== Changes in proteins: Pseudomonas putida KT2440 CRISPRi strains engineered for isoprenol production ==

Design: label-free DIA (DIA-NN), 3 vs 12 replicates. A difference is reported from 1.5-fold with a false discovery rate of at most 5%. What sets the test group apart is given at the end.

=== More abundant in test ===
symbol,protein_id,description,factor,replicates_agreeing
pntAA,A0A140FVX4,proton-translocating NAD(P)(+) transhydrogenase,27×,3/3
pvdM,Q88F85,Dipeptidase,12×,3/3
fumC-I,Q88PA6,Fumarate hydratase class II,12×,3/3
cspD,Q88FS3,Cold shock-like protein CspD,8×,3/3
pntB,Q88RH4,NAD(P) transhydrogenase subunit beta,7.2×,3/3
PP_2345,Q88KE5,PepSY domain-containing protein,6.5×,3/3
PP_0619,Q88Q76,"Branched-chain amino acid ABC transporter, periplasmic amino acid-binding protein",6×,3/3
PP_4362,Q88EU1,HPt domain-containing protein,5.8×,3/3
PP_3924,Q88G02,SCP2 domain-containing protein,5.7×,3/3
fpvA,Q88F81,"Outer membrane ferripyoverdine receptor FpvA, TonB-dependent",5.3×,3/3
phnW,Q88KT0,2-aminoethylphosphonate--pyruvate transaminase,4.8×,3/3
PP_4652,Q88E16,Membrane protein,4.8×,3/3
pvdY,Q88F54,Hydroxyproline acetylase,4.6×,3/3
PP_4785,Q88DN9,Sel1 repeat family protein,4.5×,3/3
PP_4555,Q88EB1,YCII-related domain-containing protein,4.5×,3/3
phnX,Q88KT1,Phosphonoacetaldehyde hydrolase,4.2×,3/3
cti,Q88KB4,Esterified fatty acid cis/trans isomerase,4×,3/3
PP_2380,Q88KB0,Transporter,3.9×,3/3
PP_4616,Q88E52,YebG family protein,3.8×,3/3
ruvA,Q88NJ1,Holliday junction branch migration complex subunit RuvA,3.8×,3/3
exbB,Q88C77,Biopolymer transport protein ExbB,3.8×,3/3
PP_4554,Q88EB2,Activator of Hsp90 ATPase homologue 1-like C-terminal domain-containing protein,3.7×,3/3
PP_2144,Q88KZ5,"Transcriptional regulator, TetR family",3.6×,3/3
bioF,Q88QX1,8-amino-7-oxononanoate synthase,3.5×,3/3
PP_0354,Q88QY0,CBS domain protein,3.5×,3/3
aphA,Q88C43,Acetylpolyamine aminohydrolase,3.2×,3/3
PP_2792,Q88J57,DUF6285 domain-containing protein,3.2×,3/3
PP_0657,Q88Q41,"Amino acid ABC transporter, periplasmic amino acid-binding protein",3.2×,3/3
ccoP-II,Q88F41,Cbb3-type cytochrome c oxidase subunit,3.2×,3/3
PP_3704,Q88GL7,Uncharacterized protein,3.2×,3/3
urtB,Q88DI3,Urea ABC transporter,3.2×,3/3
PP_1104,Q88NV0,AotO-related protein,3.1×,2/2
PP_3705,Q88GL6,GAF domain-containing protein,2.9×,3/3
PP_0416,Q88QS2,Phosphoglycolate phosphatase,2.8×,2/2
nudJ,Q88FS0,Phosphatase NudJ,2.8×,3/3
PP_4177,Q88FC1,Pirin family protein,2.8×,3/3
PP_2793,Q88J56,Acyl-CoA dehydrogenase family protein,2.8×,3/3
PP_2794,Q88J55,"Oxidoreductase, short chain dehydrogenase/reductase family",2.8×,3/3
PP_3014,Q88II5,Lipoprotein,2.8×,3/3
ispF,Q88MF3,"2-C-methyl-D-erythritol 2,4-cyclodiphosphate synthase",2.8×,3/3
ndh,Q88Q70,NADH dehydrogenase,2.7×,3/3
PP_1236,Q88NH3,Glycine cleavage system transcriptional repressor,2.6×,3/3
PP_2791,Q88J58,Aminoglycoside phosphotransferase,2.6×,3/3
PP_1190,Q88NL7,DUF1456 family protein,2.6×,3/3
ccoO-I,Q88F48,"Cytochrome c oxidase subunit, cbb3-type",2.4×,3/3
cheZ,Q88EW3,Protein phosphatase CheZ,2.4×,3/3
cumA,Q88P19,Multicopper oxidase,2.4×,3/3
PP_1959,Q88LH3,Uncharacterized protein,2.3×,3/3
fadD-I,Q88EB7,Long-chain-fatty-acid--CoA ligase,2.3×,3/3
PP_0913,Q88PD7,Imelysin-like domain-containing protein,2.3×,3/3
yfhM,Q88QC4,Alpha-2-macroglobulin,2.3×,3/3
ppc,Q88MR4,Phosphoenolpyruvate carboxylase,2.3×,3/3
PP_4260,Q88F39,FixH family protein,2.3×,3/3
PP_1635,Q88MD8,DNA-binding response regulator,2.2×,3/3
PP_0020,Q88RV9,Uncharacterized protein,2.2×,3/3
PP_4975,Q88D52,Long-chain acyl-CoA thioester hydrolase family protein,2.2×,3/3
PP_1686,Q88M88,Glutathione peroxidase,2.2×,3/3
fadB,Q88L02,Fatty acid oxidation complex subunit alpha,2.2×,3/3
PP_2294,Q88KJ6,Uncharacterized protein,2.2×,3/3
PP_4817,Q88DK8,MaoC domain protein,2.2×,3/3
rsmG,P0A124,Ribosomal RNA small subunit methyltransferase G,2.2×,3/3
PP_4594,Q88E72,Cystathionine gamma-synthase,2.2×,3/3
csrA,Q88G93,Translational regulator CsrA,2.1×,3/3
copA-II,Q88C03,Copper resistance protein A,2.1×,3/3
PP_3699,Q88GM2,Uncharacterized protein,2.1×,3/3
pycB,Q88C37,Pyruvate carboxylase subunit B,2.1×,3/3
psd,Q88DB9,Phosphatidylserine decarboxylase proenzyme,2.1×,3/3
PP_1842,Q88LT5,"Glutamine amidotransferase, class I",2.1×,3/3
fadA,Q88L01,3-ketoacyl-CoA thiolase,2×,3/3
PP_4867,Q88DF8,"Branched-chain amino acid ABC transporter, periplasmic amino acid-binding protein (BraC-like)",2×,3/3
orn,Q88DC5,Oligoribonuclease,2×,3/3
betB,Q88CW7,Betaine aldehyde dehydrogenase,2×,3/3
PP_0765,Q88PT3,Adhesin,2×,3/3
pcaD,Q88N36,3-oxoadipate enol-lactonase 2,1.9×,3/3
PP_5737,A0A140FWU0,Uncharacterized protein,1.9×,3/3
betA,Q88CW6,Oxygen-dependent choline dehydrogenase,1.9×,3/3
PP_2442,Q88K50,UPF0502 protein PP_2442,1.9×,3/3
map,Q88MI1,Methionine aminopeptidase,1.9×,3/3
PP_4345,Q88EV7,"Transcriptional regulator, GntR family",1.9×,3/3
PP_0998,Q88P55,DUF5064 domain-containing protein,1.8×,3/3
PP_4539,Q88EC7,"Transcriptional regulator, LysR family",1.8×,3/3
hisF,Q88R41,Imidazole glycerol phosphate synthase subunit HisF,1.8×,3/3
PP_1633,Q88ME0,Quorum-sensing-regulated virulence factor,1.8×,3/3
cysE,Q88PL0,serine O-acetyltransferase,1.7×,3/3
hemL,Q88DP0,"Glutamate-1-semialdehyde 2,1-aminomutase",1.7×,3/3
pxpA2,Q88E89,5-oxoprolinase subunit A 2,1.7×,3/3
gltJ,Q88NY3,Glutamate / aspartate ABC transporter-permease subunit,1.7×,3/3
pycA,Q88C36,Pyruvate carboxylase subunit A,1.7×,3/3
gntT,Q88HE3,D-gluconate transporter,1.7×,3/3
mcpG,Q88N45,Methyl-accepting chemotaxis protein McpG,1.6×,3/3
moeA,Q88L14,Molybdopterin molybdenumtransferase,1.6×,3/3
pdxJ,Q88MY2,Pyridoxine 5'-phosphate synthase,1.6×,3/3
PP_4203,Q88F95,Electron transfer flavoprotein-ubiquinone oxidoreductase,1.6×,3/3
rdgC,Q88M72,Recombination-associated protein RdgC,1.6×,3/3
PP_4633,Q88E35,SMc04008-like domain-containing protein,1.6×,3/3
yihS,Q88P39,Aldose-ketose isomerase,1.6×,3/3
artJ,Q88R52,L-arginine ABC transporter-periplasmic binding subunit,1.5×,3/3
PP_4310,Q88EZ0,Hydantoin racemase,1.5×,3/3
PP_4448,Q88EL4,Helicase HerA central domain-containing protein,1.5×,3/3
sthA,Q88KY8,Soluble pyridine nucleotide transhydrogenase,1.5×,3/3
PP_1322,Q88N90,Lipoprotein,1.5×,3/3
regA,Q88PG2,Photosynthetic apparatus regulatory protein RegA,1.5×,3/3

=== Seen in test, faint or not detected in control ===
symbol,accession,protein,replicates_detected
PP_2379,Q88KB1,Cytochrome oxidase biogenesis protein,3/3
dppA-I,Q88PG8,Dipeptide ABC transporter-periplasmic binding protein,3/3
PP_3802,Q88GC2,"Cation ABC transporter, ATP-binding protein",3/3

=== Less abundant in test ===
gene,accession,name,factor,replicates_agreeing
aldB-II,Q88JG9,Aldehyde dehydrogenase,61×,3/3
mqo1,Q88PU7,Probable malate:quinone oxidoreductase 1,36×,3/3
PP_0368,Q88QW6,Acyl-CoA dehydrogenase,17×,3/3
capB,Q88NV5,Cold shock protein CapB,14×,3/3
cyoB,Q88PN6,Cytochrome bo(3) ubiquinol oxidase subunit 1,11×,3/3
PP_2663,Q88JI6,GfdT protein,9.4×,3/3
PP_1492,Q88MS6,histidine kinase,8.1×,3/3
PP_0891,Q88PF9,Lipid/polyisoprenoid-binding YceI-like domain-containing protein,7.1×,3/3
PP_4364,Q88ET9,Anti-sigma F factor antagonist,6.5×,2/2
cyoA,Q88PN7,Ubiquinol oxidase subunit 2,6.5×,3/3
PP_4856,Q88DG9,Bacterioferritin,6.5×,3/3
rseP,Q88MH3,Zinc metalloprotease,5.9×,2/2
PP_0375,Q88QV9,Prolyl oligopeptidase family protein,4.8×,3/3
PP_2059,Q88L76,UPF0337 protein PP_2059,4.8×,2/2
yggW,Q88CS9,Heme chaperone HemW,4.8×,3/3
sucC,Q88FB2,Succinate--CoA ligase [ADP-forming] subunit beta,3.8×,3/3
fruK,Q88PQ4,Phosphofructokinase,3.7×,3/3
aceA,Q88FI0,Isocitrate lyase,3.7×,3/3
pqqC,Q88QV6,Pyrroloquinoline-quinone synthase,3.5×,3/3
hexR,Q88P32,HTH-type transcriptional regulator HexR,3.4×,3/3
PP_0168,Q88RG2,Surface adhesion protein,3.2×,3/3
PP_4018,Q88FR5,"Acetyltransferase, GNAT family",3.1×,2/2
PP_2220,Q88KS0,"C4-type zinc finger protein, DksA/TraR family",3.1×,2/2
PP_1526,Q88MP4,Beta-(1-3)-glucosyl transferase,3.1×,3/3
sucD,Q88FB3,Succinate--CoA ligase,3.1×,3/3
mutL,Q88DD1,DNA mismatch repair protein MutL,3×,3/3
PP_2052,Q88L83,Bifunctional enzyme: sugar-phosphatase/mannitol-1-phosphate 5-dehydrogenase,3×,3/3
hmgB,Q88E48,fumarylacetoacetase,3×,3/3
hmgC,Q88E49,Maleylacetoacetate isomerase,3×,2/2
tpm,Q88LQ9,Thiopurine S-methyltransferase,3×,3/3
PP_1389,Q88N27,Oxaloacetate decarboxylase,2.9×,3/3
rpmA,Q88Q09,Large ribosomal subunit protein bL27,2.8×,3/3
PP_2233,Q88KQ7,"Hydrolase, isochorismatase family",2.8×,3/3
lpdV,Q88EP9,Dihydrolipoyl dehydrogenase,2.8×,3/3
gloB,Q88FF3,Hydroxyacylglutathione hydrolase,2.8×,3/3
flgG,Q88ER8,Flagellar basal-body rod protein FlgG,2.7×,3/3
hpd,Q88HC7,4-hydroxyphenylpyruvate dioxygenase,2.7×,3/3
PP_4911,Q88DB6,ABC-type transport auxiliary lipoprotein component domain-containing protein,2.6×,3/3
pqqB,Q88QV5,Coenzyme PQQ synthesis protein B,2.5×,3/3
rluB,A0A140FWP7,Pseudouridine synthase,2.5×,3/3
PP_1503,Q88MR6,DUF4398 domain-containing protein,2.5×,2/2
nhaP2,Q88CW4,K(+)/H(+) antiporter NhaP2,2.4×,3/3
trhO,Q88M17,tRNA uridine(34) hydroxylase,2.4×,3/3
kgtP,Q88N16,Alpha-ketoglutarate permease,2.3×,3/3
fadBA,Q88KS5,3-hydroxyacyl-CoA dehydrogenase type-2,2.2×,3/3
PP_1502,Q88MR7,OmpA family protein,2.2×,3/3
PP_0019,Q88RW0,Transcriptional regulator,2.1×,3/3
deaD,Q88LR1,ATP-dependent RNA helicase DeaD,2.1×,3/3
PP_0615,Q88Q80,"Branched-chain amino acid ABC transporter, ATP-binding protein",2×,2/2
clpV,Q88IA4,Protein ClpV1,2×,3/3
acnA-I,Q88L24,Aconitate hydratase,2×,3/3
ycfJ,Q88PL3,Regulator of flagellation,2×,3/3
waaA,Q88D99,3-deoxy-D-manno-octulosonic acid transferase,2×,3/3
PP_3192,Q88I10,YheO domain-containing protein,1.9×,3/3
PP_2182,Q88KV7,ProQ/FinO domain-containing protein,1.9×,3/3
PP_3145,Q88I56,DUF3313 domain-containing protein,1.9×,3/3
ygaU,Q88R76,Regulator of murein cross-linking,1.9×,3/3
PP_0596,Q88Q98,Omega-amino acid--pyruvate aminotransferase,1.9×,3/3
ribA,Q88QH1,GTP cyclohydrolase-2,1.9×,3/3
rpsJ,Q88QN6,Small ribosomal subunit protein uS10,1.8×,3/3
astA-II,Q88EI2,"Arginine N-succinyltransferase, subunit alpha",1.8×,3/3
PP_5311,Q88C72,Signal transduction protein,1.8×,3/3
PP_2307,Q88KI3,CHAD domain-containing protein,1.8×,3/3
ghrB,Q88NF1,2-ketoaldonate reductase / hydroxypyruvate/glyoxylate reductase,1.8×,3/3
PP_5154,Q88CM6,"Oxidoreductase, FAD-binding",1.8×,3/3
pabA,Q88QR8,Aminodeoxychorismate synthase / para-aminobenzoate synthase multi-enzyme complex,1.8×,3/3
PP_4515,Q88EF0,"Transcriptional regulator, MarR family",1.8×,3/3
PP_3693,Q88GM8,"Transcriptional regulator MvaT, P16 subunit",1.8×,3/3
amaB,Q88CC3,aldehyde dehydrogenase (NAD(+)),1.7×,3/3
ptxS,Q88HH7,HTH-type transcriptional regulator PtxS,1.7×,3/3
oprH,Q88NM2,Outer membrane protein H1,1.7×,3/3
ydiJ,Q88EH0,D-2-hydroxyglutarate dehydrogenase,1.7×,3/3
kguE,Q88HH8,Epimerase,1.7×,3/3
ttgA,Q88N30,Probable efflux pump periplasmic linker TtgA,1.7×,3/3
ppiC-II,Q88IC0,Peptidyl-prolyl cis-trans isomerase C (Rotamase C),1.7×,3/3
nrdB,Q88NN0,Ribonucleoside-diphosphate reductase subunit beta,1.7×,3/3
fliM,Q88EU5,Flagellar motor switch protein FliM,1.7×,3/3
gcvP1,Q88P65,Glycine dehydrogenase (decarboxylating) 1,1.6×,3/3
mmsA-II,Q88E01,methylmalonate-semialdehyde dehydrogenase (CoA acylating),1.6×,3/3
PP_0017,Q88RW2,Transcriptional regulator,1.6×,3/3
PP_2424,Q88K67,"RNA 2',3'-cyclic phosphodiesterase",1.6×,3/3
spuB,Q88CJ7,Glutamylpolyamine synthetase,1.6×,3/3
PP_3406,Q88HF3,"Acetyltransferase, GNAT family",1.6×,3/3
rpsQ,Q88QM6,Small ribosomal subunit protein uS17,1.6×,3/3
PP_0763,Q88PT5,Medium-chain-fatty-acid CoA ligase,1.6×,3/3
PP_2215,Q88KS4,Acetyl-CoA acetyltransferase,1.6×,3/3
kguK,Q88HH9,2-ketogluconokinase,1.6×,3/3
ybiT,Q88IR3,ATP-binding component of a transport system,1.6×,3/3
gnuK,Q88HE4,Gluconokinase,1.6×,3/3
PP_1359,Q88N57,Membrane protein FxsA,1.6×,3/3
fruB,Q88PQ5,phosphoenolpyruvate--protein phosphotransferase,1.6×,3/3
thiC,Q88DA5,Phosphomethylpyrimidine synthase,1.6×,3/3
PP_2189,Q88KV0,DUF883 domain-containing protein,1.6×,3/3
glpK,Q88NX8,Glycerol kinase,1.6×,3/3
flhF,Q88EV9,Flagellar biosynthesis protein FlhF,1.6×,3/3
dfp,Q88C96,Coenzyme A biosynthesis bifunctional protein CoaBC,1.6×,3/3
rpsG,Q88QN9,Small ribosomal subunit protein uS7,1.6×,3/3
rpsT,Q88Q95,Small ribosomal subunit protein bS20,1.6×,3/3
sdhB,Q88FA8,Succinate dehydrogenase iron-sulfur subunit,1.5×,3/3
rplI,Q88DF1,Large ribosomal subunit protein bL9,1.5×,3/3
elbB,Q88CG1,Glyoxalase,1.5×,3/3
rpsH,Q88QM1,Small ribosomal subunit protein uS8,1.5×,3/3
fnrA,Q88F34,DNA-binding transcriptional dual regulator,1.5×,3/3
rhlE,Q88D48,ATP-dependent RNA helicase RhlE,1.5×,3/3

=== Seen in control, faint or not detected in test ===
gene,accession,description,replicates_detected
pedE,Q88JH5,Quinoprotein alcohol dehydrogenase PedE,12/12
PP_1399,Q88N17,Heme utilization protein,12/12
PP_2662,Q88JI7,Porin domain-containing protein,11/12
PP_1272,Q88NE0,Multidrug efflux MFS membrane fusion protein,12/12
PP_2668,Q88JI1,"ABC efflux transporter, ATP-binding protein",12/12
sad-II,Q88I50,NAD+-dependent succinate semialdehyde dehydrogenase,11/12
agmR,Q88JI4,Glycerol metabolism activator,11/12
PP_2666,Q88JI3,Rhodanese domain-containing protein,12/12
PP_2678,Q88JH1,Hydrolase,10/12
PP_2664,Q88JI5,histidine kinase,10/12
PP_2677,Q88JH2,Quinoprotein dehydrogenase-associated SoxYZ-like carrier,11/12

The comparison: CRISPRi PP_0368+PP_0751+PP_0813 vs control strain. This engineered Pseudomonas putida KT2440 strain producing isoprenol carries a CRISPR interference guide array repressing the acyl-CoA dehydrogenase PP_0368, the malate:quinone oxidoreductase mqo1 (PP_0751) and cyoB (PP_0813), the catalytic subunit of the cytochrome bo3 ubiquinol oxidase. It is compared with the study's control strain.

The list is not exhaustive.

Mqo1, PP_0368 and CyoB are all strongly reduced, as expected from the guides. The transhydrogenase PntAA/PntB, fumarase FumC-I and the pyoverdine-related proteins PvdM and FpvA rise, while AldB-II falls and PedE with its regulator AgmR is not detected in the test strain.